rpl4 (Ribosomal protein L4) in Oreochromis niloticus

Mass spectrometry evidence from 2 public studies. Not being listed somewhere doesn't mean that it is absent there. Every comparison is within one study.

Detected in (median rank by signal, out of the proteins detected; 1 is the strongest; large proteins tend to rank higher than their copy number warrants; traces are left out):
- kidney; rank 260 of 1100 (1 study)
- sperm; rank 520 of 2700 (1 study)

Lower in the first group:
- 32 °C vs 28 °C for 120 days, in sperm of adult male Nile tilapia: 2.4-fold (n=6)